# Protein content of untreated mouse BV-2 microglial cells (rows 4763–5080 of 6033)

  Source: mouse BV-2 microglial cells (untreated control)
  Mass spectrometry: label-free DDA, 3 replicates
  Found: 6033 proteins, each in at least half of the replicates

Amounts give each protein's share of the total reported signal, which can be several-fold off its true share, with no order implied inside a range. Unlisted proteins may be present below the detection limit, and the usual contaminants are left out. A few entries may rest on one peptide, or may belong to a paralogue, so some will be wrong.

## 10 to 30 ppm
symbol	description
2410002F23Rik	RIKEN cDNA 2410002F23 gene
5031439G07Rik	RIKEN cDNA 5031439G07 gene
Abcc8	ATP-binding cassette, sub-family C (CFTR/MRP), member 8
Abhd10	Palmitoyl-protein thioesterase ABHD10, mitochondrial
Abhd5	1-acylglycerol-3-phosphate O-acyltransferase ABHD5
Abhd6	Monoacylglycerol lipase ABHD6
Abitram	Protein Abitram
Abl2	Tyrosine-protein kinase
Acbd5	Acyl-CoA-binding domain-containing protein 5
Acp2	Lysosomal acid phosphatase
Aff1	AF4/FMR2 family member 1
Alad	Delta-aminolevulinic acid dehydratase
Alas1	5-aminolevulinate synthase, non-specific, mitochondrial
Aldh4a1	Delta-1-pyrroline-5-carboxylate dehydrogenase, mitochondrial
Alg3	Dol-P-Man:Man(5)GlcNAc(2)-PP-Dol alpha-1,3-mannosyltransferase
Amacr	Alpha-methylacyl-CoA racemase
Ankrd10	Ankyrin repeat domain-containing protein 10
Anks1a	Ankyrin repeat and SAM domain-containing protein 1A
Ap5z1	AP-5 complex subunit zeta-1
Apobec1	C->U-editing enzyme APOBEC-1
Arap3	Arf-GAP with Rho-GAP domain, ANK repeat and PH domain-containing protein 3
Arl14ep	ARL14 effector protein
Arl6ip6	ADP-ribosylation factor-like protein 6-interacting protein 6
Arnt	Aryl hydrocarbon receptor nuclear translocator
Arrdc1	Arrestin domain-containing protein 1
Atg16l1	Autophagy-related protein 16-1
Atg4b	Cysteine protease
AU019823	Expressed sequence AU019823
Bmp2k	BMP-2-inducible protein kinase
Brf1	Transcription factor IIIB 90 kDa subunit
Ccdc88a	Girdin
Ccdc97	Coiled-coil domain-containing protein 97
Cdc26	Anaphase-promoting complex subunit CDC26
Cdk5rap3	CDK5 regulatory subunit-associated protein 3
Cdk8	Cyclin-dependent kinase 8
Cdkal1	Threonylcarbamoyladenosine tRNA methylthiotransferase
Cdt1	DNA replication factor Cdt1
Cep250	Centrosome-associated protein CEP250
Chd1	Chromodomain-helicase-DNA-binding protein 1
Chd8	Chromodomain-helicase-DNA-binding protein 8
Coq5	2-methoxy-6-polyprenyl-1,4-benzoquinol methylase, mitochondrial
Coq8b	Atypical kinase COQ8B, mitochondrial
Cox20	Cytochrome c oxidase assembly protein COX20, mitochondrial
Crcp	DNA-directed RNA polymerase III subunit RPC9
Crybg3	Beta/gamma crystallin domain-containing protein 3
Csnk1g3	Casein kinase I isoform gamma-3
Ctdspl2	CTD small phosphatase-like protein 2
Ctnna1	Catenin alpha-1
Cutc	Copper homeostasis protein cutC homolog
Cwc25	Pre-mRNA-splicing factor CWC25 homolog
Cyb561d2	Transmembrane reductase CYB561D2
Cyhr1	Cysteine and histidine-rich protein 1
Dcp2	m7GpppN-mRNA hydrolase
Ddhd2	Triacylglycerol hydrolase DDHD2
Ddx11	ATP-dependent DNA helicase DDX11
Def6	Differentially expressed in FDCP 6
Dennd11	DENN domain-containing protein 11
Dennd2a	DENN domain-containing protein 2A
Dgcr8	Microprocessor complex subunit DGCR8
Dgke	Diacylglycerol kinase epsilon
Dgkh	Diacylglycerol kinase eta
Dnajc19	Mitochondrial import inner membrane translocase subunit TIM14
Dph6	Diphthine--ammonia ligase
Dtd2	D-aminoacyl-tRNA deacylase 2
Eaf1	ELL-associated factor 1
Efr3a	Protein EFR3 homolog A
Egln1	Egl nine homolog 1
Eif4g3	Eukaryotic translation initiation factor 4 gamma 3
Elf1	ETS-related transcription factor Elf-1
Emilin2	EMILIN-2
Epsti1	Epithelial-stromal interaction protein 1
Ercc6	DNA excision repair protein ERCC-6
Erf	ETS domain-containing transcription factor ERF
Exoc4	Exocyst complex component 4
Ezh2	Histone-lysine N-methyltransferase EZH2
Fads1	Acyl-CoA (8-3)-desaturase
Fam185a	Protein FAM185A
Fbxl18	F-box and leucine-rich repeat protein 18
Fbxl6	F-box/LRR-repeat protein 6
Fbxo3	F-box only protein 3
Fdx2	Ferredoxin-2, mitochondrial
Fem1b	Protein fem-1 homolog B
Flad1	FAD synthase
Flt1	Vascular endothelial growth factor receptor 1
Frmd8	FERM domain-containing protein 8
Fzd7	Frizzled-7
Galnt2	Polypeptide N-acetylgalactosaminyltransferase 2
Galnt3	Polypeptide N-acetylgalactosaminyltransferase 3
Gbp3	Guanylate-binding protein 3
Gde1	Glycerophosphodiester phosphodiesterase 1
Gemin6	Gem-associated protein 6
Gemin8	Gem-associated protein 8
Git2	ARF GTPase-activating protein GIT2
Gle1	mRNA export factor GLE1
Gmeb2	Glucocorticoid modulatory element-binding protein 2
Gnpnat1	Glucosamine 6-phosphate N-acetyltransferase
Golga3	Golgin subfamily A member 3
Gorasp1	Golgi reassembly-stacking protein 1
Gpam	Glycerol-3-phosphate acyltransferase 1, mitochondrial
Gpatch11	G patch domain-containing protein 11
Gpr137b	Integral membrane protein GPR137B
Gse1	Genetic suppressor element 1
Gstz1	Maleylacetoacetate isomerase
H2-T23	H-2 class I histocompatibility antigen, D-37 alpha chain
Haus5	HAUS augmin-like complex subunit 5
Hcfc2	Host cell factor 2
Hdac3	Histone deacetylase 3
Helz	Probable helicase with zinc finger domain
Hif1an	Hypoxia-inducible factor 1-alpha inhibitor
Hmg20a	High mobility group protein 20A
Hmgcr	3-hydroxy-3-methylglutaryl-coenzyme A reductase
Hs2st1	Heparan sulfate 2-O-sulfotransferase 1
Hus1	Checkpoint protein HUS1
Ica1	Islet cell autoantigen 1
Icmt	Protein-S-isoprenylcysteine O-methyltransferase
Ift27	Intraflagellar transport protein 27 homolog
Il1rn	Interleukin-1 receptor antagonist protein
Ino80c	INO80 complex subunit C
Inpp5b	Type II inositol 1,4,5-trisphosphate 5-phosphatase
Ints4	Integrator complex subunit 4
Isca1	Iron-sulfur cluster assembly 1 homolog, mitochondrial
Itch	E3 ubiquitin-protein ligase Itchy
Itpr1	Inositol 1,4,5-trisphosphate-gated calcium channel ITPR1
Jade3	Protein Jade-3
Jun	Transcription factor Jun
Junb	Transcription factor JunB
Kbtbd4	Kelch repeat and BTB domain-containing protein 4
Kif13a	Kinesin-like protein KIF13A
Kif22	Kinesin-like protein KIF22
Kifbp	KIF-binding protein
Kin	DNA/RNA-binding protein KIN17
Klf16	Krueppel-like factor 16
Lclat1	Lysocardiolipin acyltransferase 1
Lcmt1	Leucine carboxyl methyltransferase 1
Ldlrap1	Low density lipoprotein receptor adapter protein 1
Lin9	Protein lin-9 homolog
Lrr1	Leucine-rich repeat protein 1
Map2k7	Dual specificity mitogen-activated protein kinase kinase 7
Map4k5	Mitogen-activated protein kinase kinase kinase kinase 5
Mapk1ip1l	MAPK-interacting and spindle-stabilizing protein-like
Mast3	Microtubule-associated serine/threonine-protein kinase 3
Mcrip1	Mapk-regulated corepressor-interacting protein 1
Mea1	Male-enhanced antigen 1
Med28	Mediator of RNA polymerase II transcription subunit 28
Mettl13	eEF1A lysine and N-terminal methyltransferase
Mettl26	Methyltransferase-like 26
Mfsd12	Major facilitator superfamily domain-containing protein 12
Mfsd5	Molybdate-anion transporter
Micu2	Calcium uptake protein 2, mitochondrial
Mitd1	MIT domain-containing protein 1
Mknk1	MAP kinase-interacting serine/threonine-protein kinase 1
Mmgt2	Membrane magnesium transporter 2
Morc2a	ATPase MORC2A
Mospd1	Motile sperm domain-containing protein 1
Mpi	Mannose-6-phosphate isomerase
Mtm1	Myotubularin
Mtmr3	Myotubularin-related protein 3
Naa38	N-alpha-acetyltransferase 38, NatC auxiliary subunit
Nbeal2	Neurobeachin-like protein 2
Ncapd3	Condensin-2 complex subunit D3
Ndufaf5	Arginine-hydroxylase NDUFAF5, mitochondrial
Ndufb1	NADH dehydrogenase [ubiquinone] 1 beta subcomplex subunit 1
Ndufb9	NADH dehydrogenase [ubiquinone] 1 beta subcomplex subunit 9
Neil1	Endonuclease 8-like 1
Nfatc1	Nuclear factor of activated T-cells c1 isoform IA-IXL
Nhlrc3	NHL repeat-containing protein 3
Nkap	NF-kappa-B-activating protein
Nlrp3	NACHT, LRR and PYD domains-containing protein 3
Nmnat3	Nicotinamide/nicotinic acid mononucleotide adenylyltransferase 3
Noct	Nocturnin
Nr2c2ap	Nuclear receptor 2C2-associated protein
Nrm	Nurim
Nsd2	Histone-lysine N-methyltransferase NSD2
Nsmce1	Non-structural maintenance of chromosomes element 1 homolog
Nsmce4a	MCG1618, isoform CRA_c
Nusap1	Nucleolar and spindle-associated protein 1
Otud5	OTU domain-containing protein 5
P2rx4	P2X purinoceptor
Papolg	Poly(A) polymerase gamma
Pde4dip	Myomegalin
Pdk3	[Pyruvate dehydrogenase (acetyl-transferring)] kinase isozyme 3, mitochondrial
Pdlim1	PDZ and LIM domain protein 1
Pdlim2	PDZ and LIM domain protein 2
Peak1	Inactive tyrosine-protein kinase PEAK1
Pex1	Peroxisomal ATPase PEX1
Pex12	Peroxisome assembly protein 12
Pfkfb4	6-phosphofructo-2-kinase/fructose-2,6-bisphosphatase 4
Pgap1	GPI inositol-deacylase
Phf14	PHD finger protein 14
Piezo1	Piezo-type mechanosensitive ion channel component
Pip4k2a	Phosphatidylinositol 5-phosphate 4-kinase type-2 alpha
Pithd1	PITH domain-containing protein 1
Plcg1	1-phosphatidylinositol 4,5-bisphosphate phosphodiesterase gamma-1
Plin2	Perilipin-2
Pofut2	GDP-fucose protein O-fucosyltransferase 2
Pole4	DNA polymerase epsilon subunit 4
Polr2l	DNA-directed RNA polymerases I, II, and III subunit RPABC5
Polr3b	DNA-directed RNA polymerase III subunit RPC2
Polrmt	DNA-directed RNA polymerase, mitochondrial
Ppcs	Phosphopantothenate--cysteine ligase
Ppox	Protoporphyrinogen oxidase
Ppp1r13b	Apoptosis-stimulating of p53 protein 1
Ppt2	Lysosomal thioesterase PPT2
Prpf18	Pre-mRNA-splicing factor 18
Ptrh1	Probable peptidyl-tRNA hydrolase
Ptrhd1	Putative peptidyl-tRNA hydrolase PTRHD1
Q5EBG8	Uncharacterized protein C1orf50 homolog
R3hdm1	R3H domain-containing 1
Rad17	Cell cycle checkpoint protein RAD17
Radx	RPA-related protein RADX
Rai14	Ankycorbin
Ralgapb	Ral GTPase-activating protein subunit beta
Rbfa	Putative ribosome-binding factor A, mitochondrial
Rbm43	RNA-binding protein 43
Rex1bd	Required for excision 1-B domain-containing protein
Rgs2	Regulator of G-protein signaling 2
Rin2	Ras and Rab interactor 2
Rmnd5a	E3 ubiquitin-protein ligase RMND5A
Rnf5	E3 ubiquitin-protein ligase RNF5
Rngtt	mRNA-capping enzyme
Rock1	Rho-associated protein kinase 1
Rps6kb2	Ribosomal protein S6 kinase beta-2
Sapcd2	Suppressor APC domain-containing protein 2
Sars2	Serine--tRNA ligase, mitochondrial
Sav1	Protein salvador homolog 1
Sdf2	Stromal cell-derived factor 2
Sec14l1	SEC14-like protein 1
Setd2	Histone-lysine N-methyltransferase SETD2
Sgf29	SAGA-associated factor 29
Slc12a2	Solute carrier family 12 member 2
Slc12a6	Solute carrier family 12 member 6
Slc15a3	Solute carrier family 15 member 3
Slc1a4	Neutral amino acid transporter A
Slc29a3	Equilibrative nucleoside transporter 3
Slc4a7	Anion exchange protein
Smc6	Structural maintenance of chromosomes protein 6
Sp110	Sp110 nuclear body protein
Spg7	Mitochondrial inner membrane m-AAA protease component paraplegin
Spin1	Spindlin-1
Srebf1	Sterol regulatory element-binding protein 1
Srsf4	Serine/arginine-rich splicing factor 4
Ssbp4	Single stranded DNA binding protein 4, isoform CRA_b
St6galnac4	Alpha-N-acetyl-neuraminyl-2,3-beta-galactosyl-1,3-N-acetyl-galactosaminide alpha-2,6-sialyltransferase
St7	Suppressor of tumorigenicity 7 protein
Stard5	StAR-related lipid transfer protein 5
Stk17b	Serine/threonine-protein kinase 17B
Stx3	Syntaxin-3
Stx5	Syntaxin-5
Suds3	Sin3 histone deacetylase corepressor complex component SDS3
Sun1	SUN domain-containing protein 1
Supt20	Suppressor of Ty 20
Suv39h1	Histone-lysine N-methyltransferase SUV39H1
Taok1	Serine/threonine-protein kinase TAO1
Tasor	Protein TASOR
Tbc1d17	TBC1 domain family member 17
Tbc1d4	TBC1 domain family member 4
Tbc1d5	TBC1 domain family member 5
Tbc1d8b	TBC1 domain family member 8B
Tbce	Tubulin-specific chaperone E
Tbpl1	TATA box-binding protein-like 1
Tdrd3	Tudor domain-containing protein 3
Tecpr1	Tectonin beta-propeller repeat-containing protein 1
Tent4a	Terminal nucleotidyltransferase 4A
Tfb1m	Dimethyladenosine transferase 1, mitochondrial
Tfe3	Transcription factor E3
Thap11	THAP domain-containing protein 11
Thg1l	Probable tRNA(His) guanylyltransferase
Thoc7	THO complex subunit 7 homolog
Thumpd2	U6 snRNA (guanine-N(2))-methyltransferase THUMPD2
Tk1	Thymidine kinase, cytosolic
Tm9sf1	Transmembrane 9 superfamily member 1
Tmem154	Transmembrane protein 154
Tmem38b	Trimeric intracellular cation channel type B
Tmem87a	Transmembrane protein 87A
Tmlhe	Trimethyllysine dioxygenase, mitochondrial
Tnfaip2	Tumor necrosis factor alpha-induced protein 2
Tor3a	Torsin-3A
Tp53bp2	Apoptosis-stimulating of p53 protein 2
Tprg1l	Tumor protein p63-regulated gene 1-like protein
Traf3ip3	TRAF3-interacting JNK-activating modulator
Trappc6b	Trafficking protein particle complex subunit 6B
Trappc8	Trafficking protein particle complex 8
Trim47	E3 ubiquitin-protein ligase TRIM47
Trmt10a	tRNA methyltransferase 10 homolog A
Trp53rkb	MCG14605, isoform CRA_c
Trps1	Zinc finger transcription factor Trps1
Tsen2	tRNA-splicing endonuclease subunit Sen2
Tstd3	Thiosulfate sulfurtransferase/rhodanese-like domain-containing protein 3
Tubgcp2	Gamma-tubulin complex component 2
Tubgcp4	Gamma-tubulin complex component 4
Tut1	Speckle targeted PIP5K1A-regulated poly(A) polymerase
Twsg1	Twisted gastrulation protein homolog 1
Txndc11	Thioredoxin domain-containing protein 11
Tyrobp	TYRO protein tyrosine kinase-binding protein
Ube2j2	Ubiquitin-conjugating enzyme E2 J2
Uqcc1	Ubiquinol-cytochrome c reductase complex assembly factor 1
Uros	Uroporphyrinogen-III synthase
Vars2	Valine--tRNA ligase, mitochondrial
Vezf1	Vascular endothelial zinc finger 1
Vkorc1l1	Vitamin K epoxide reductase complex subunit 1-like protein 1
Vps13a	Intermembrane lipid transfer protein VPS13A
Vwa8	von Willebrand factor A domain-containing protein 8
Wasl	Actin nucleation-promoting factor WASL
Wdr73	Integrator complex assembly factor WDR73
Wwp2	NEDD4-like E3 ubiquitin-protein ligase WWP2
Xpo6	Exportin-6
Yeats4	YEATS domain-containing protein 4
Zc3h7a	Zinc finger CCCH type-containing 7 A
Zc3h7b	Zinc finger CCCH type-containing 7B
Zc3h8	Zinc finger CCCH domain-containing protein 8
Zdhhc3	Palmitoyltransferase ZDHHC3
Zfand6	AN1-type zinc finger protein 6
Zfp106	Zinc finger protein 106
Zfx	Zinc finger X-chromosomal protein
Zgpat	Zinc finger CCCH-type with G patch domain-containing protein
Zmym2	Zinc finger MYM-type protein 2
Znf512	Zinc finger protein 512
Znfx1	NFX1-type zinc finger-containing protein 1